## 5-methyltetrahydropteroyltriglutamate--homocysteine S-methyltransferase (LOC100776541) in Glycine max

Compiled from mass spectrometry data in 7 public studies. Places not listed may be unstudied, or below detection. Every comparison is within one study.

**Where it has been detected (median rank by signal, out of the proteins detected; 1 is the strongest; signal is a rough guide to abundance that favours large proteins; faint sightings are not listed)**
root  no. 180 of 5500 (1 study)
alternative protein food  no. 520 of 4300 (1 study)
leaf  no. 510 of 1900 (3 studies, 380 to 1300)
seed  no. 740 of 3500 (1 study)
radicle  no. 840 of 3100 (1 study)